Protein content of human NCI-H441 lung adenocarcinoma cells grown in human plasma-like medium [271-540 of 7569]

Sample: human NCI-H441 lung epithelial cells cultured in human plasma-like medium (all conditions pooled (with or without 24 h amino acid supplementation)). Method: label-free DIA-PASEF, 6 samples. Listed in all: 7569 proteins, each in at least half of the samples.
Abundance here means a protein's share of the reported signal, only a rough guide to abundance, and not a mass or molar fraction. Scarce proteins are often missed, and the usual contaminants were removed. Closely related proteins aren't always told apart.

EIF6: 710 ppm; SQOR: 710 ppm; MYOF: 710 ppm; PGRMC1: 710 ppm; SRSF6: 710 ppm; RPL18A: 700 ppm; KPNB1: 700 ppm; RAC1: 700 ppm; SRSF7: 700 ppm; YARS1: 700 ppm; YWHAQ: 700 ppm; H3-3A: 690 ppm; TPM4: 690 ppm; CAPZB: 690 ppm; RCC1: 690 ppm.
MGST2: 690 ppm; TSPO: 690 ppm; RPLP0: 690 ppm; SERPINB6: 690 ppm; CAPG: 680 ppm; ETFA: 680 ppm; RPL26: 680 ppm; VAPA: 670 ppm; ASPH: 670 ppm; OAT: 670 ppm; SSBP1: 670 ppm; CTSD: 660 ppm; YBX3: 660 ppm; GDI2: 660 ppm; AK2: 660 ppm.
ARHGDIA: 660 ppm; EWSR1: 650 ppm; DSTN: 650 ppm; ATP2A2: 650 ppm; RAB7A: 650 ppm; H2AZ1/H2AZ2: 650 ppm; HLA-A: 640 ppm; CTTN: 640 ppm; MGST1: 640 ppm; RBBP7: 630 ppm; CCT8: 630 ppm; MUC1: 630 ppm; FLNB: 630 ppm; APEX1: 630 ppm; HYOU1: 620 ppm.
U2AF2: 620 ppm; FBL: 620 ppm; RPL24: 620 ppm; TFRC: 620 ppm; HDAC1: 610 ppm; GFPT1: 610 ppm; GPI: 610 ppm; TCP1: 610 ppm; COPA: 610 ppm; CYB5A: 610 ppm; KRAS: 610 ppm; RPS11: 610 ppm; UBA1: 600 ppm; CCT3: 600 ppm; EPHX1: 600 ppm.
G6PD: 600 ppm; ETFB: 600 ppm; SSRP1: 600 ppm; ZNF324: 600 ppm; SRSF9: 590 ppm; ARHGDIB: 590 ppm; RPL32: 590 ppm; TARS1: 590 ppm; SET: 590 ppm; HMGB3: 590 ppm; IQGAP1: 590 ppm; RPL36: 590 ppm; RNH1: 590 ppm; SNRPD3: 590 ppm; PRPF19: 580 ppm.
H2BC26: 580 ppm; MATR3: 580 ppm; RPL35: 580 ppm; CTNND1: 580 ppm; YWHAG: 580 ppm; C1QBP: 580 ppm; RPL10: 580 ppm; MYADM: 570 ppm; RPS21: 570 ppm; ACADM: 560 ppm; SUB1: 560 ppm; CAND1: 560 ppm; RPS23: 560 ppm; EIF4H: 560 ppm; RAB5C: 560 ppm.
COX5B: 560 ppm; TALDO1: 560 ppm; SP100: 560 ppm; RANBP1: 550 ppm; RPS17: 550 ppm; AHNAK: 550 ppm; PSMC3: 550 ppm; ATP1A1: 550 ppm; UBE2V1: 550 ppm; PARP1: 550 ppm; LTA4H: 550 ppm; VPS26A: 540 ppm; RBM8A: 540 ppm; S100P: 540 ppm; CYRIB: 540 ppm.
OCIAD2: 540 ppm; LASP1: 540 ppm; EIF2S2: 530 ppm; IMPDH2: 530 ppm; S100A11: 530 ppm; EEF1B2: 530 ppm; PSMA1: 530 ppm; OLA1: 530 ppm; CSE1L: 530 ppm; ST13: 530 ppm; CAST: 520 ppm; EIF3C: 520 ppm; CCT6A: 520 ppm; RPN2: 520 ppm; PTMA: 520 ppm.
RHOA: 520 ppm; CTSB: 520 ppm; HNRNPL: 520 ppm; RAB2A: 520 ppm; MLEC: 520 ppm; ATP5MF: 520 ppm; CTH: 510 ppm; TMX1: 510 ppm; VDAC1: 510 ppm; DDX21: 510 ppm; SYNCRIP: 510 ppm; ALDH2: 510 ppm; RALY: 510 ppm; PAFAH1B3: 500 ppm; PSMC2: 500 ppm.
HADHB: 500 ppm; SAR1A: 500 ppm; UBE2N: 500 ppm; HNRNPA3: 500 ppm; SUMO2: 500 ppm; CBX3: 500 ppm; CTNNA1: 500 ppm; ILF2: 500 ppm; AIMP2: 500 ppm; S100A10: 490 ppm; FAM3C: 490 ppm; UGDH: 490 ppm; UBE2D3/UBE2D2: 490 ppm; ETF1: 490 ppm; SNRPD2: 480 ppm.
RCC2: 480 ppm; PPP1CA: 480 ppm; HNRNPH3: 480 ppm; PSME2: 480 ppm; CAPNS1: 480 ppm; PRKCSH: 480 ppm; NUDC: 480 ppm; RAP1A: 480 ppm; HPRT1: 480 ppm; SRM: 470 ppm; CCT4: 470 ppm; SYPL1: 470 ppm; SSR1: 470 ppm; IARS1: 470 ppm; GLOD4: 470 ppm.
CCT2: 470 ppm; PDLIM1: 460 ppm; ACP1: 460 ppm; SFXN1: 460 ppm; BANF1: 460 ppm; DDX5: 460 ppm; MAT2A: 460 ppm; IMMT: 460 ppm; ATP5MG: 460 ppm; AP1B1: 460 ppm; S100A6: 460 ppm; MYDGF: 450 ppm; DEK: 450 ppm; ANP32A: 450 ppm; NAPSA: 450 ppm.
SH3BGRL3: 450 ppm; RSL1D1: 450 ppm; FKBP3: 450 ppm; CAPN1: 450 ppm; CORO1B: 450 ppm; ERH: 450 ppm; BASP1: 450 ppm; GLUD1: 450 ppm; ILF3: 450 ppm; HNRNPA0: 440 ppm; LYPLA1: 440 ppm; GSR: 440 ppm; PABPC4: 440 ppm; SLIRP: 440 ppm; CD55: 440 ppm.
PPT1: 440 ppm; SRI: 440 ppm; SNRPB: 440 ppm; RAB6A: 440 ppm; SFN: 430 ppm; PLIN3: 430 ppm; GARS1: 430 ppm; NSF: 430 ppm; ZNF207: 430 ppm; PSMB1: 430 ppm; RNPEP: 430 ppm; HM13: 430 ppm; AGR2: 430 ppm; OTUB1: 430 ppm; ENOPH1: 430 ppm.
PSAT1: 430 ppm; NACA: 420 ppm; MCM5: 420 ppm; CDC42: 420 ppm; CTSC: 420 ppm; EIF3A: 420 ppm; EIF3K: 420 ppm; PGLS: 420 ppm; EIF2S3: 420 ppm; ATP5F1D: 420 ppm; DDX6: 420 ppm; SUPT16H: 420 ppm; NARS1: 420 ppm; VCL: 420 ppm; COMT: 420 ppm.
MCM3: 420 ppm; HNRNPUL2: 410 ppm; SEC11A: 410 ppm; CPNE3: 410 ppm; CCT7: 410 ppm; NT5E: 410 ppm; UBE2K: 410 ppm; RPL37A: 410 ppm; SEPTIN2: 410 ppm; PSMD2: 410 ppm; FKBP2: 410 ppm; AKR1B1: 410 ppm; TXNDC5: 410 ppm; CNPY2: 410 ppm; UBE2V2: 410 ppm.
MT-CO2: 410 ppm; DLD: 410 ppm; HNRNPF: 410 ppm; YWHAH: 400 ppm; NSDHL: 400 ppm; HARS1: 400 ppm; ELAVL1: 400 ppm; GMPS: 400 ppm; CORO1C: 400 ppm; LMAN1: 400 ppm; PSMA7: 400 ppm; ACLY: 400 ppm; NOP2: 400 ppm; MCM7: 400 ppm; ARPC2: 400 ppm.
ANXA4: 400 ppm; RUVBL2: 390 ppm; SHMT2: 390 ppm; CAPZA2: 390 ppm; PPP2R1A: 390 ppm; SQSTM1: 390 ppm; RARS1: 390 ppm; G3BP1: 390 ppm; BLVRB: 390 ppm; PYGL: 390 ppm; ACOT7: 390 ppm; COPB1: 390 ppm; TSN: 390 ppm; PRMT1: 390 ppm; TECR: 390 ppm.